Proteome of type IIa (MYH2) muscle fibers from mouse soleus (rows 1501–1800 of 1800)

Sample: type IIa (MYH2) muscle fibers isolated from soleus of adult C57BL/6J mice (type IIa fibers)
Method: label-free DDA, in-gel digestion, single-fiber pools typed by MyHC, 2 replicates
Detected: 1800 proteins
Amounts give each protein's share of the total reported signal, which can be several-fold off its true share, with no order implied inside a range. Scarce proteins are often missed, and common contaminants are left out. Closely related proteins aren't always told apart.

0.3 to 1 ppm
gene_name	protein_name
Abhd6	Monoacylglycerol lipase ABHD6
Acp1	Low molecular weight phosphotyrosine protein phosphatase
Acsl3	Fatty acid CoA ligase Acsl3
Adk	Adenosine kinase
Adpgk	ADP-dependent glucokinase
Ak4	Adenylate kinase 4, mitochondrial
Aldh3a2	Aldehyde dehydrogenase family 3 member A2
Alg5	Dolichyl-phosphate beta-glucosyltransferase
Ank3	Ankyrin 3, epithelial
Arl1	ADP-ribosylation factor-like protein 1
Arpc5l	Actin-related protein 2/3 complex subunit 5-like protein
Asb2	Ankyrin repeat and SOCS box protein 2
Atp1b2	Sodium/potassium-transporting ATPase subunit beta-2
Atp2b4/Atp2b1	Plasma membrane calcium-transporting ATPase 4
Atp6v1g1	V-type proton ATPase subunit G 1
Bhmt	Betaine--homocysteine S-methyltransferase 1
Bola3	BolA-like protein 3
Bpnt2	Golgi-resident adenosine 3',5'-bisphosphate 3'-phosphatase
Cap1	Adenylyl cyclase-associated protein 1
Ccdc167	Coiled-coil domain-containing protein 167
Cd200	OX-2 membrane glycoprotein
Cenpf	Centromere protein F
Chmp6	Charged multivesicular body protein 6
Cmbl	Carboxymethylenebutenolidase homolog
Cmpk1	UMP-CMP kinase
Cnep1r1	Nuclear envelope phosphatase-regulatory subunit 1
Cops2	COP9 signalosome complex subunit 2
Cox6a1	Cytochrome c oxidase subunit 6A1, mitochondrial
Cpne1	Copine-1
Cps1	Carbamoyl-phosphate synthase [ammonia], mitochondrial
Ctsl	Procathepsin L
Cyb5d2	Neuferricin
Ddah2	Putative hydrolase DDAH2
Dnajb12	DnaJ homolog subfamily B member 12
Dnajc15	DnaJ homolog subfamily C member 15
Dnm2	Dynamin-2
Dpt	Dermatopontin
Dtd1	D-aminoacyl-tRNA deacylase 1
Dusp3	Dual specificity protein phosphatase 3
Dync1li1	Cytoplasmic dynein 1 light intermediate chain 1
Eif3j1/Eif3j2	Eukaryotic translation initiation factor 3 subunit J-A
Eif4a1	Eukaryotic initiation factor 4A-I
Eml1	Echinoderm microtubule-associated protein-like 1
Eppk1	Epiplakin
Esyt2	Extended synaptotagmin-2
Etf1	Eukaryotic peptide chain release factor subunit 1
Fam98a	Protein FAM98A
Fars2	Phenylalanine--tRNA ligase, mitochondrial
Fbn1	Fibrillin-1
Fbxo40	F-box only protein 40
Fxyd6	FXYD domain-containing ion transport regulator 6
Gars1	Glycine--tRNA ligase
Gcat	2-amino-3-ketobutyrate coenzyme A ligase, mitochondrial
Glul	Glutamine synthetase
Gnaq	Guanine nucleotide-binding protein G(q) subunit alpha
Gpaa1	GPI-anchor transamidase component GPAA1
Gphn	Gephyrin
H6pd	GDH/6PGL endoplasmic bifunctional protein
Hint3	Adenosine 5'-monophosphoramidase HINT3
Hnrnpa1	Heterogeneous nuclear ribonucleoprotein A1
Hnrnpd	Heterogeneous nuclear ribonucleoprotein D0
Hnrnpl	Heterogeneous nuclear ribonucleoprotein L
Hook3	Protein Hook homolog 3
Hras	GTPase HRas
Hsd17b11	Estradiol 17-beta-dehydrogenase 11
Hspa12b	Heat shock 70 kDa protein 12B
Igtp	Immunity-related GTPase family M protein 3
Impdh2	Inosine-5'-monophosphate dehydrogenase 2
Inmt	Indolethylamine N-methyltransferase
Ipo7	Importin-7
Klhl31	Kelch-like protein 31
Kpna3	Importin subunit alpha-4
Lactb2	Endoribonuclease LACTB2
Lars1	Leucine--tRNA ligase, cytoplasmic
Lipt2	Octanoyl-[acyl-carrier-protein]:protein N-octanoyltransferase LIPT2, mitochondrial
Lmod3	Leiomodin-3
Mars2	Methionine--tRNA ligase, mitochondrial
Mcpt4	Mast cell protease 4
Mlf2	Myeloid leukemia factor 2
Mpv17	Mitochondrial inner membrane protein Mpv17
Mrpl20	Large ribosomal subunit protein bL20m
Mrpl33	Large ribosomal subunit protein bL33m
Mrpl34	Large ribosomal subunit protein bL34m
Mrps14	Small ribosomal subunit protein uS14m
Mrps34	Small ribosomal subunit protein mS34
Myh7b	Myosin-7B
Ncbp2as2	Ncbp2 antisense 2 (head to head)
Nme1	Nucleoside diphosphate kinase A
Nme3	Nucleoside diphosphate kinase 3
Nploc4	Nuclear protein localization protein 4 homolog
Parl	Presenilin-associated rhomboid-like protein, mitochondrial
Pcbd2	4a-hydroxytetrahydrobiopterin dehydratase
Pecam1	Platelet endothelial cell adhesion molecule
Pex16	Peroxisomal membrane protein PEX16
Pgp	Glycerol-3-phosphate phosphatase
Phyh	Phytanoyl-CoA dioxygenase, peroxisomal
Plin4	Perilipin-4
Poldip2	Polymerase delta-interacting protein 2
Ppa1	Inorganic pyrophosphatase
Ppp3cb	Serine/threonine-protein phosphatase 2B catalytic subunit beta isoform
Prkar1a	cAMP-dependent protein kinase type I-alpha regulatory subunit
Prkcq	Protein kinase C theta type
Prps1/Prps2	Ribose-phosphate pyrophosphokinase 1
Psmd9	26S proteasome non-ATPase regulatory subunit 9
Psme1	Proteasome activator complex subunit 1
Pycr1/Pycr2	Pyrroline-5-carboxylate reductase 1, mitochondrial
Qars1	Glutamine--tRNA ligase
Rab5c	Ras-related protein Rab-5C
Rab8a	Ras-related protein Rab-8A
Sars1	Serine--tRNA ligase, cytoplasmic
Selenof	Selenoprotein F
Serpina1b	Alpha-1-antitrypsin 1-2
Sh3bgrl3	SH3 domain-binding glutamic acid-rich-like protein 3
Slc25a51	Mitochondrial nicotinamide adenine dinucleotide transporter SLC25A51
Slc41a3	Solute carrier family 41 member 3
Snrpd2	Small nuclear ribonucleoprotein Sm D2
Sri	Sorcin
Srpra	Signal recognition particle receptor subunit alpha
Srsf2	Serine/arginine-rich splicing factor 2
Ssr1	Translocon-associated protein subunit alpha
Stard7	StAR-related lipid transfer protein 7, mitochondrial
Svil	Supervillin
Tfg	TFG protein
Tigar	Fructose-2,6-bisphosphatase TIGAR
Tmem33	Transmembrane protein 33
Tpd52	Tumor protein D52
Tpd52l2	Tumor protein D54
Tprg1l	Tumor protein p63-regulated gene 1-like protein
Trim54	Tripartite motif-containing protein 54
Tstd3	Thiosulfate sulfurtransferase/rhodanese-like domain-containing protein 3
Ube2d1	Ubiquitin-conjugating enzyme E2 D1
Upf1	Regulator of nonsense transcripts 1
Usp5	Ubiquitin carboxyl-terminal hydrolase 5
Vkorc1l1	Vitamin K epoxide reductase complex subunit 1-like protein 1
Zc3h15	Zinc finger CCCH domain-containing protein 15

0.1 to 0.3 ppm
gene	protein_name
Abcf2	ATP-binding cassette sub-family F member 2
Akr1e2	1,5-anhydro-D-fructose reductase
Ap2s1	AP-2 complex subunit sigma
Armc1	Armadillo repeat-containing protein 1
Art3	Ecto-ADP-ribosyltransferase 3
Asb5	Ankyrin repeat and SOCS box protein 5
Atp5if1	ATPase inhibitor, mitochondrial
Atp6v0a1	V-type proton ATPase 116 kDa subunit a 1
Bnip1	Vesicle transport protein SEC20
Brcc3	Lys-63-specific deubiquitinase BRCC36
Capg	Macrophage-capping protein
Cd34	Hematopoietic progenitor cell antigen CD34
Cma1	Chymase
Cox11	Cytochrome c oxidase assembly protein COX11, mitochondrial
Cpm	Carboxypeptidase M
Cpne3	Copine-3
Cybc1	Cytochrome b-245 chaperone 1
Cyp27a1	Sterol 26-hydroxylase, mitochondrial
Dctn6	Dynactin subunit 6
Ddx39b/Ddx39a	Spliceosome RNA helicase Ddx39b
Dhrs11	Dehydrogenase/reductase SDR family member 11
Dpm3	Dolichol-phosphate mannosyltransferase subunit 3
Dpp3	Dipeptidyl peptidase 3
Dstn	Destrin
Eif4h	Eukaryotic translation initiation factor 4H
Eri3	ERI1 exoribonuclease 3
Fbxo6	F-box only protein 6
Fmo1	Flavin-containing monooxygenase 1
Fyco1	FYVE and coiled-coil domain-containing protein 1
Gc	Vitamin D-binding protein
Ggct	Gamma-glutamylcyclotransferase
Glrx	Glutaredoxin-1
Gpam	Glycerol-3-phosphate acyltransferase 1, mitochondrial
Gpc1	Glypican-1
Gpt2	Alanine aminotransferase 2
Gsta3/Gsta1	Glutathione S-transferase A3
H1-5	Histone H1.5
Hacd3	Very-long-chain (3R)-3-hydroxyacyl-CoA dehydratase 3
Hnrnpa0	Heterogeneous nuclear ribonucleoprotein A0
Ier3ip1	Immediate early response 3-interacting protein 1
Igf2r	Cation-independent mannose-6-phosphate receptor
Kpna1	Importin subunit alpha-5
Lasp1	LIM and SH3 domain protein 1
Lin7c	Protein lin-7 homolog C
Lmnb1	Lamin-B1
Maoa	Amine oxidase [flavin-containing] A
Mapk3	Mitogen-activated protein kinase 3
Mars1	Methionine--tRNA ligase, cytoplasmic
Mboat7	Membrane-bound acylglycerophosphatidylinositol O-acyltransferase MBOAT7
Mfge8	Lactadherin
Mmgt1	ER membrane protein complex subunit 5
Mrpl42	Large ribosomal subunit protein mL42
Myh15	Myosin, heavy chain 15
Mylk2	Myosin light chain kinase 2, skeletal/cardiac muscle
Myo18b	Myosin XVIIIb
Napg	Gamma-soluble NSF attachment protein
Nars1	Asparagine--tRNA ligase, cytoplasmic
Ndufaf8	NADH dehydrogenase [ubiquinone] 1 alpha subcomplex assembly factor 8
Nefm	Neurofilament medium polypeptide
Nsfl1c	NSFL1 cofactor p47
Nubpl	Iron-sulfur cluster transfer protein NUBPL
Nudc	Nuclear migration protein nudC
Nudt9	ADP-ribose pyrophosphatase, mitochondrial
Ormdl3	ORM1-like protein 3
Otub1	Ubiquitin thioesterase OTUB1
Pacsin2	Protein kinase C and casein kinase substrate in neurons protein 2
Parvb	Beta-parvin
Pdcl3	Phosducin-like protein 3
Pdf	Peptide deformylase, mitochondrial
Pex2	Peroxisome biogenesis factor 2
Pitpna	Phosphatidylinositol transfer protein alpha isoform
Plin3	Perilipin-3
Ppp1cc	Serine/threonine-protein phosphatase PP1-gamma catalytic subunit
Ppp3r1	Calcineurin subunit B type 1
Pzp	Pregnancy zone protein
Rbm8a	RNA-binding protein 8A
Rhog	Rho-related GTP-binding protein RhoG
Rpl36	Large ribosomal subunit protein eL36
Rps24	Small ribosomal subunit protein eS24
Sfxn3	Sideroflexin-3
Smox	Spermine oxidase
Snrpf	Small nuclear ribonucleoprotein F
Snu13	NHP2-like protein 1
Sorbs3	Vinexin
Srsf1	Serine/arginine-rich splicing factor 1
Stt3b	Dolichyl-diphosphooligosaccharide--protein glycosyltransferase subunit STT3B
Sub1	Activated RNA polymerase II transcriptional coactivator p15
Tars3	Threonine--tRNA ligase 2, cytoplasmic
Tbcb	Tubulin-folding cofactor B
Thy1	Thy-1 membrane glycoprotein
Tmpo	Lamina-associated polypeptide 2, isoforms beta/delta/epsilon/gamma
Tnmd	Tenomodulin
Tnxb	Tenascin X
Ube2k	Ubiquitin-conjugating enzyme E2 K
Ubxn4	UBX domain-containing protein 4
Uchl1	Ubiquitin carboxyl-terminal hydrolase isozyme L1
Uqcc3	Ubiquinol-cytochrome-c reductase complex assembly factor 3
Uso1	General vesicular transport factor p115
Vbp1	Prefoldin subunit 3
Vma21	Vacuolar ATPase assembly integral membrane protein Vma21
Vps26b	Vacuolar protein sorting-associated protein 26B

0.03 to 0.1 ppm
gene	description
Abi3bp	ABI family member 3 binding protein
Acly	ATP-citrate synthase
Ampd3	AMP deaminase 3
Apip	Methylthioribulose-1-phosphate dehydratase
Aprt	Adenine phosphoribosyltransferase
Arpc1b	Actin-related protein 2/3 complex subunit 1B
Atox1	Copper transport protein ATOX1
Ccdc124	Coiled-coil domain-containing protein 124
Cd81	CD81 antigen
Cenpv	Centromere protein V
Col4a2	Collagen alpha-2(IV) chain
Ddx19a	ATP-dependent RNA helicase DDX19A
Denr	Density-regulated protein
Dhdh	Trans-1,2-dihydrobenzene-1,2-diol dehydrogenase
Edf1	Endothelial differentiation-related factor 1
Eif2b4	Translation initiation factor eIF2B subunit delta
Elavl1	ELAV-like protein 1
Fgb	Fibrinogen beta chain
Flnb	Filamin-B
Gclm	Glutamate--cysteine ligase regulatory subunit
Gstt2	Glutathione S-transferase theta-2
Hnrnpm	Heterogeneous nuclear ribonucleoprotein M
Huwe1	E3 ubiquitin-protein ligase HUWE1
Lgalsl	Galectin-related protein
Ly6c1	Lymphocyte antigen 6C1
Mapk12	Mitogen-activated protein kinase 12
Mapre1	Microtubule-associated protein RP/EB family member 1
Mdp1	Magnesium-dependent phosphatase 1
Mfap5	Microfibrillar-associated protein 5
Mpi	Mannose-6-phosphate isomerase
Mug1	Murinoglobulin-1
Myl9	Myosin regulatory light polypeptide 9
Naa50	N-alpha-acetyltransferase 50
Pcbp2/Pcbp3	Poly(rC)-binding protein 2
Pitpnb	Phosphatidylinositol transfer protein beta isoform
Ppat	Amidophosphoribosyltransferase
Ppid	Peptidyl-prolyl cis-trans isomerase D
Ppm1a	Protein phosphatase 1A
Prkaa2	5'-AMP-activated protein kinase catalytic subunit alpha-2
Prorsd1	Prolyl-tRNA synthetase associated domain-containing protein 1
Rbmxl1/Rbmx	RNA binding motif protein, X-linked-like-1
Rnf7	RING-box protein 2
Saraf	Store-operated calcium entry-associated regulatory factor
Sbds	Ribosome maturation protein SBDS
Serpinf1	Pigment epithelium-derived factor
Snap23	Synaptosomal-associated protein 23
Sncg	Gamma-synuclein
Snx27	Sorting nexin-27
Spcs1	Signal peptidase complex subunit 1
Stx12	Syntaxin-12
Stx7	Syntaxin-7
Thbs4	Thrombospondin-4
Tmem222	Transmembrane protein 222
Tor1aip1	Torsin-1A-interacting protein 1
Tpp1	Tripeptidyl-peptidase 1
Tsn	Translin
Tspan8	Tetraspanin-8
Twf1	Twinfilin-1
Xirp1	Xin actin-binding repeat-containing protein 1

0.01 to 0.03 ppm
gene	protein_name
Col18a1	Collagen alpha-1(XVIII) chain
Pak2/Pak3	Serine/threonine-protein kinase PAK 2
Srsf7	Serine/arginine-rich splicing factor 7
Tmcc1	Transmembrane and coiled-coil domains protein 1
Uchl3/Uchl4	Ubiquitin carboxyl-terminal hydrolase isozyme L3